Mus musculus Stk25 (Serine/threonine-protein kinase 25)

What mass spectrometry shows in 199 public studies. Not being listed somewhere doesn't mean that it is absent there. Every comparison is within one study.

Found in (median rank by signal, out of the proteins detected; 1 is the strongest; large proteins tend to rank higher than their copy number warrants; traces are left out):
  forebrain excitatory neurons	no. 730 of 4700 (1 study)
  liver endothelial cells	no. 980 of 4100 (1 study)
  podocytes	no. 1700 of 7400 (1 study)
  Hepa 1-6 cells	no. 1700 of 7800 (1 study)
  intestinal epithelial cells	no. 1700 of 7300 (1 study)
  liver sinusoidal endothelial cells	no. 1600 of 6500 (1 study)
  thoracic aorta	no. 1900 of 7900 (1 study)
  MIN6 cells	no. 1900 of 8300 (1 study)
  nucleus accumbens	no. 1600 of 5400 (1 study)
  large intestine	no. 1900 of 7300 (1 study)
  small intestine epithelium	no. 1800 of 4900 (1 study)
  cortical astrocytes	no. 2100 of 6500 (1 study)
  colon	no. 2400 of 8200 (4 studies, 1400 to 2700)
  pancreas	no. 2300 of 7400 (2 studies, 1700 to 2800)
  full-grown oocytes	no. 1800 of 4200 (1 study)
  T cells	no. 1100 of 1600 (1 study)
  hippocampal neurons	no. 2400 of 7300 (2 studies, 1900 to 2800)
  iKras PDAC cells	no. 2100 of 5100 (1 study)
  bone marrow	no. 2300 of 6200 (1 study)
  jejunum	no. 2600 of 7600 (2 studies, 2100 to 3100)
  tenocytes	no. 2400 of 6200 (1 study)
  testis	no. 2700 of 7800 (4 studies, 1300 to 4500)
  round spermatids	no. 2400 of 6100 (2 studies, 2200 to 2700)
  gonadal adipose tissue	no. 2500 of 6400 (1 study)
  hippocampus	no. 2500 of 6300 (16 studies, middle half 2300 to 3400)
  pancreatic cancer cells	no. 2700 of 7100 (1 study)
  oocytes	no. 2200 of 4700 (2 studies)
  lung tumor	no. 2400 of 5500 (1 study)
  hypothalamus	no. 2700 of 6700 (4 studies, 1800 to 3700)
  colon epithelial cells	no. 2700 of 6800 (3 studies, 2200 to 3000)
  cultured hippocampal neurons	no. 2200 of 4400 (1 study)
  bone marrow-derived macrophages	no. 2700 of 6400 (4 studies, 2000 to 5200)
  lung	no. 2800 of 6600 (11 studies, middle half 2100 to 3200)
  late 1-cell embryo	no. 2500 of 5200 (2 studies, 2400 to 2600)
  MII oocytes	no. 2500 of 5200 (2 studies, 2300 to 2800)
  primary neurons	no. 3300 of 9200 (1 study)
  midbrain	no. 2500 of 5100 (1 study)
  mast cells	no. 2900 of 6600 (1 study)
  C2C12 cells	no. 2800 of 6100 (2 studies, 2400 to 3100)
  intestine	no. 3100 of 7600 (3 studies, 2000 to 3300)
  spermatocytes	no. 3000 of 7000 (1 study)
  mini-oocytes	no. 2800 of 6000 (1 study)
  cortico-hippocampal neurons	no. 2300 of 4000 (1 study)
  thalamus	no. 3400 of 8800 (1 study)
  NSC-34 cells	no. 2900 of 6300 (1 study)
  muscle stem cells	no. 2800 of 5900 (2 studies, 2200 to 3500)
  kidney glomerulus	no. 3500 of 8800 (1 study)
  cerebral cortex	no. 3200 of 6900 (6 studies, 2200 to 4000)
  Paneth cells (Mus musculus with Salmonella enterica)	no. 2600 of 4600 (1 study)
  striatum	no. 3100 of 6500 (5 studies, 1900 to 3500)
  dorsal root ganglion	no. 3700 of 8800 (2 studies, 3400 to 4000)
  gastric epithelial cells	no. 2600 of 4400 (1 study)
  glomeruli	no. 3900 of 9700 (1 study)
  submandibular gland	no. 2400 of 3600 (1 study)
  adipose tissue	no. 3300 of 6500 (1 study)
  Paneth cells	no. 2800 of 4600 (1 study)
  N9 microglia	no. 3300 of 6300 (1 study)
  bEnd.3 cells	no. 3000 of 5300 (2 studies, 2500 to 3500)
  cerebellum	no. 3400 of 6600 (3 studies, 2600 to 3400)
  sublingual gland	no. 2600 of 3900 (1 study)
  spinal cord stem cell cultures	no. 2900 of 4900 (1 study)
  embryonic stem cells	no. 3500 of 7000 (4 studies, 2200 to 4800)
  glomerulus	no. 3700 of 7400 (2 studies, 2900 to 4400)
  brain	no. 3300 of 6100 (21 studies, middle half 2600 to 3600)
  primary myoblasts	no. 3300 of 6000 (1 study)
  small intestine	no. 3400 of 6000 (2 studies, 3100 to 3700)
  kidney	no. 3400 of 6200 (14 studies, middle half 3000 to 3800)
  late 2-cell embryo	no. 3200 of 5200 (2 studies, 3000 to 3300)
  mIMCD3 cells	no. 3300 of 5500 (1 study)
  pericytes	no. 3300 of 5000 (1 study)
  B16-F10 cells	no. 4000 of 7400 (1 study)
  aorta	no. 3200 of 4800 (1 study)
  colon epithelium (Mus musculus with Citrobacter rodentium)	no. 3700 of 6300 (1 study)
  prefrontal cortex	no. 3700 of 6200 (3 studies, 2800 to 3700)
  proximal colon	no. 3700 of 5900 (1 study)
  liver	no. 3800 of 6500 (18 studies, middle half 3400 to 4400)
  cortical neurons	no. 3600 of 5500 (4 studies, 1700 to 4000)
  distal colon	no. 3700 of 6000 (1 study)
  heart left ventricle	no. 3500 of 5100 (1 study)
  ileum	no. 3800 of 6100 (1 study)
  cortex	no. 4000 of 6700 (1 study)
  diaphragm	no. 3900 of 6100 (1 study)
  epididymal white adipose tissue	no. 4100 of 6700 (2 studies, 3100 to 5100)
  embryonic fibroblasts	no. 4100 of 6800 (9 studies, middle half 4000 to 4800)
  subcutaneous adipose tissue	no. 4700 of 8700 (1 study)
  stomach	no. 4500 of 7700 (3 studies, 2000 to 5200)
  B16 cells	no. 3800 of 5600 (1 study)
  subcutaneous white adipose tissue	no. 4300 of 7100 (2 studies, 3000 to 5600)
  MH22a cells	no. 4100 of 6300 (1 study)
  retina	no. 4500 of 7500 (2 studies, 4200 to 4800)
  visceral adipose tissue	no. 4900 of 8700 (1 study)
  spleen	no. 4800 of 8100 (5 studies, 2500 to 6000)
  brain endothelial cells	no. 4600 of 7200 (1 study)
  pancreatic islets	no. 5000 of 8500 (2 studies, 4500 to 5600)
  cultured microglia	no. 4600 of 7000 (1 study)
  kidney tubules	no. 4500 of 6600 (1 study)
  spermatogonia	no. 4800 of 7300 (1 study)
  lung fibroblasts	no. 4800 of 7100 (1 study)
  gonadal white adipocytes	no. 5000 of 7600 (1 study)
  hepatoma cells	no. 5500 of 8600 (1 study)
  spinal cord macrophages	no. 5400 of 8400 (1 study)
  IMG microglial cells	no. 5300 of 7700 (2 studies, 5000 to 5600)
  brown adipose tissue	no. 5500 of 7900 (1 study)

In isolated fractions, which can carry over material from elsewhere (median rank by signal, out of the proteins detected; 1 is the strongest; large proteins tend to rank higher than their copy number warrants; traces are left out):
  brain endothelial cells, extracellular vesicles	no. 320 of 4900 (1 study)
  hippocampus, cytosol	no. 1800 of 7800 (1 study)
  cerebral cortex, cytosol	no. 2100 of 8200 (1 study)
  cerebral cortex, synaptosomes	no. 2200 of 8100 (1 study)
  hippocampus, synaptosomes	no. 2200 of 8100 (1 study)
  striatum, synaptosomes	no. 2300 of 7800 (1 study)

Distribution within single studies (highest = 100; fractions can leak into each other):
  late 1-cell embryo 100, MII oocytes 87, late 2-cell embryo 62, 4-cell embryo 59, down to morula 30
  lung 100, large intestine 69, stomach 65, brain 58, down to liver 34
  fractions of 4T1 cells: small extracellular vesicles 100, large extracellular vesicles 43, blebbisomes 30, motile vesicles 25, down to 2800 g pellet 10

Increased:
  membrane fraction of bone marrow cells from INR leukemic mice co-cultured with bone marrow endothelial cells | Compound 27 Elovl1 inhibitor (7 days) vs vehicle | 2.3-fold (n=3)
  primary CD4+ T cells from mice transduced with a Foxk1 vector vs primary CD4+ T cells from mice transduced with an empty vector | FOXK1 overexpression vs empty vector, both activated with CD3/CD28 for 48 h | 2-fold (n=4)
  mouse EPP2 pancreatic cancer cells with doxycycline-induced Cas9 | 50 nM rapamycin (40 h) vs DMSO in control cells | 1.7-fold (n=5)
  mouse EPP2 pancreatic cancer cells with doxycycline-induced Cas9 | 50 nM rapamycin (40 h) vs DMSO in Ctu1 knockout cells | 1.7-fold (n=5)
  mouse EPP2 pancreatic cancer cells with doxycycline-induced Cas9 | 50 nM rapamycin (40 h) vs DMSO in Elp3 knockout cells | 1.6-fold (n=5)
  kidney of adult mice | unilateral ureteral obstruction vs sham operation | 1.7-fold (n=5)
  quiescent primary lung fibroblasts from mice, grown to confluence in culture | 32 °C vs 37 °C, both in 350 mOsm/l medium | 1.4-fold (n=2)

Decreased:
  brain of C57BL/6J mice | 4 weeks vs 1 week of age | 1.9-fold (n=9)
  EpCAM+ colonic epithelial cells sorted from distal colon of C57BL/6 mice | wild-type C. rodentium-attached cells (6 dpi) vs uninfected | 1.7-fold (n=3)
  EpCAM+ colonic epithelial cells sorted from distal colon of C57BL/6 mice | CRM12 C. rodentium-attached cells (6 dpi) vs uninfected | 1.6-fold (n=3)
  mouse embryonic fibroblasts and early iPSC colonies during reprogramming with Yamanaka factors | day 3 vs day 0 of reprogramming, wild-type | 2.6-fold (n=3)
  mouse oocytes and preimplantation embryos | late 2-cell embryo vs late 1-cell embryo | 1.6-fold (n=3)
  oocyte-like cells (mini-oocytes) induced in culture from mouse embryonic stem cells vs fully grown oocytes collected from ovaries of mice | 4F mini-oocytes (day 21) vs in vivo fully grown oocytes | 2-fold (n=3)
  cultured NG2-positive pericytes from mouse skin | siRNA knockdown vs negative control siRNA | 1.5-fold (n=3)

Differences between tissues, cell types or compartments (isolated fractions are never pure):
  extracellular vesicles from mouse 4T1 breast cancer cells | MoVes vs small EVs | 3.5-fold lower (n=3)
  Mus musculus | villi vs crypts, both pair-fed | 1.7-fold higher (n=7)
  Mus musculus nuclear extract | kidney vs liver, ZT4 | 1.5-fold higher (n=3)
  Mus musculus nuclear extract | kidney vs liver, ZT10 | 1.9-fold higher (n=3)
  Mus musculus | liver vs brain | 1.6-fold lower (n=2)
  Mus musculus nuclear extract | lung vs liver, ZT7 | 3.4-fold higher (n=3)
  Mus musculus nuclear extract | lung vs liver, ZT10 | 3.5-fold higher (n=3)